## PE O-18:0_20:5

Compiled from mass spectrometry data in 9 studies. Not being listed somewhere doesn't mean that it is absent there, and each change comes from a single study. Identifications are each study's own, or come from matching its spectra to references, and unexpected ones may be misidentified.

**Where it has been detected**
skeletal muscle (Danio rerio) — 1 study
tongue (Homo sapiens) — 1 study
blood plasma (Homo sapiens) — 1 study
MCF-7 cells (Homo sapiens) — 1 study
T-47D cells (Homo sapiens) — 1 study
A549 cells (Homo sapiens) — 1 study
small intestine (Mus musculus) — 1 study
bone marrow-derived macrophages (Mus musculus) — 1 study
spleen (Myotis lucifugus) — 1 study
spleen (Myotis lucifugus with Pseudogymnoascus destructans) — 1 study
white adipose tissue (Myotis lucifugus) — 1 study

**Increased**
bone marrow-derived macrophages differentiated in culture from C57BL/6J mice; TLR3 ligand (24 h) vs untreated: 1.6× (n=4)
bone marrow-derived macrophages differentiated in culture from C57BL/6J mice; TLR4 ligand (24 h) vs untreated: 1.8× (n=4)
bone marrow-derived macrophages differentiated in culture from C57BL/6J mice; TLR7 ligand (24 h) vs untreated: 1.6× (n=4)
bone marrow-derived macrophages differentiated in culture from C57BL/6J mice; TLR9 ligand (24 h) vs untreated: 1.9× (n=4); this study has 4 more such comparisons
human MCF-7 breast cancer cells; giredestrant (1 nM, 7 days) vs DMSO: 1.6× (n=4)
human T-47D breast cancer cells; giredestrant (1 nM, 7 days) vs DMSO: 1.6× (n=4)
human T-47D breast cancer cells; palbociclib (200 nM, 7 days) vs DMSO: 2.5× (n=4)
human T-47D breast cancer cells; giredestrant plus palbociclib (7 days) vs DMSO: 2.6× (n=4)

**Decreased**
bone marrow-derived macrophages from C57BL/6J mice, IFNAR knockout; TLR4 ligand vs untreated, in IFNAR knockout cells: quantified only in untreated (n=4)